# Caenorhabditis elegans CELE_Y82E9BR.19, F-box domain-containing protein [Q3V5I5]

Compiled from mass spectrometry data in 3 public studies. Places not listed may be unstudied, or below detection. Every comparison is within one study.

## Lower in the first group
* day 6 vs day 0, wild type — insoluble protein aggregates from Caenorhabditis elegans — quantified only in wt D0 (n=3)
* adult day 12 vs adult day 2, both control RNAi — whole adult Caenorhabditis elegans worms fed E. coli HT115 — 2.4-fold (n=5)

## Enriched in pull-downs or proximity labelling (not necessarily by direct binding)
* TurboID::NPP-14 pull-down vs TurboID::PIE-1 3'UTR control — TurboID proximity-labelling pull-downs from adult Caenorhabditis elegans — 2.2-fold (n=3)